Title: Amuc_1524, Prepilin-type N-terminal cleavage/methylation domain-containing protein, Akkermansia muciniphila

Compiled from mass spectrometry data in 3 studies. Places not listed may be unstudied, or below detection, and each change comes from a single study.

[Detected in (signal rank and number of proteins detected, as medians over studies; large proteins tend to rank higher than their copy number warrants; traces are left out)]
- cultured cells [rank 410 of 950 (2 studies, 260 to 570)]
- feces (Mus musculus with Bacteroides caecimuris with Akkermansia muciniphila) [rank 2400 of 3900 (1 study)]

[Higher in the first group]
- added Akkermansia muciniphila vs Bacteroides caecimuris alone, in control mice, in feces of gnotobiotic mice colonized with Bacteroides caecimuris: quantified only in wild type, +Akkermansia (n=6)
- added Akkermansia muciniphila vs Bacteroides caecimuris alone, in Hsp60-deleted mice, in feces of gnotobiotic mice colonized with Bacteroides caecimuris: quantified only in Hsp60 deletion, +Akkermansia (n=6)